== timm13, Mitochondrial import inner membrane translocase subunit Tim13, Danio rerio ==

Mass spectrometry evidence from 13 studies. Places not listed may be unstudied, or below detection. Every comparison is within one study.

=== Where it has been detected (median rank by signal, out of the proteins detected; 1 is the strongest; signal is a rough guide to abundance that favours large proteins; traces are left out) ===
brain [no. 140 of 800 (1 study)]
ventricle [no. 660 of 5000 (1 study)]
liver [no. 730 of 5200 (1 study)]
endothelial cells [no. 480 of 2000 (1 study)]
atrium [no. 850 of 5300 (1 study)]
larval trunk [no. 970 of 5700 (1 study)]
gastrointestinal tract [no. 640 of 1700 (1 study)]
embryo [no. 1200 of 5700 (2 studies, 910 to 1400)]
heart [no. 690 of 1200 (1 study)]
larva [no. 2000 of 6000 (1 study)]
eye [no. 1600 of 2700 (1 study)]
sperm [no. 2300 of 4700 (1 study)]
PAC2 cells [no. 4000 of 6400 (1 study)]

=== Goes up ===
day 14 (stationary phase) vs day 8 (exponential phase), in zebrafish PAC2 embryonic cell line cultured cells: 1.7x (n=4)